# Arabidopsis thaliana SWA2, Protein SLOW WALKER 2

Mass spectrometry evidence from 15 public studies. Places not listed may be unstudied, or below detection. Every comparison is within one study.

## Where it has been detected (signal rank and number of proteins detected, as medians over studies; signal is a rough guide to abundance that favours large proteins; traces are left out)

• embryo  rank 480 of 1900 (1 study)
• whole plant  rank 2900 of 8500 (2 studies, 2100 to 3800)
• seedling  rank 2500 of 6000 (2 studies, 1800 to 3300)
• mature pollen  rank 2400 of 3700 (1 study)

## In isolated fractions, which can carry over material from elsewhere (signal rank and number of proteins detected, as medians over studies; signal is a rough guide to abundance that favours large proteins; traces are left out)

• root, plasma membrane  rank 750 of 4800 (1 study)
• leaf, cell wall  rank 660 of 2300 (1 study)
• cultured cells, clathrin-coated vesicles  rank 830 of 3400 (1 study)
• inflorescence, nuclei-enriched extract  rank 940 of 3200 (1 study)
• cell suspension culture, soluble fraction  rank 1700 of 6000 (1 study)

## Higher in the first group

• Arabidopsis thaliana suspension cell cultures; phosphate vs phosphate-starved: 2.8× (n=4)
• Arabidopsis thaliana suspension cell cultures; phosphite vs phosphate-starved: 2.1× (n=4)
• seeds of Arabidopsis thaliana accession Col-0; imbibed (48 h) vs after-ripened seeds, monosomal fraction: 3.5× (n=3)

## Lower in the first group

• Arabidopsis thaliana Col-0 plants; nitrogen starvation vs control with nitrogen: 3.5× (n=4)
• Arabidopsis thaliana plants; nitrogen starvation vs control with nitrogen, in atg7 knockout: 1.8× (n=4)
• Arabidopsis thaliana plants; nitrogen starvation vs control with nitrogen, in atg8 nine-gene mutant: 1.9× (n=4)

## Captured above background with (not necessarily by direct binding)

• anti-FLAG immunoprecipitates from crosslinked nuclei of Arabidopsis thaliana seedlings; VRN1-FLAG line #24 IP vs IP in wild type without the transgene: 15× (n=2)
• anti-FLAG immunoprecipitates from crosslinked nuclei of Arabidopsis thaliana seedlings; VRN1-FLAG line #37 IP vs IP in wild type without the transgene: 25× (n=2)
• GFP-trap pull-downs from nuclei of Arabidopsis thaliana shoot tissue; AP1 pull-down vs YFP alone: 2.8× (n=3)

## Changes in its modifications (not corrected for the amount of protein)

• S674 and/or S675 phosphorylation (F4IDC2): Arabidopsis thaliana suspension cell cultures; phosphite vs phosphate-starved: 3.4× higher (n=3)
• S674 and/or S675 phosphorylation (F4IDC2): Arabidopsis thaliana suspension cell cultures; phosphate vs phosphite: 3.9× lower (n=3)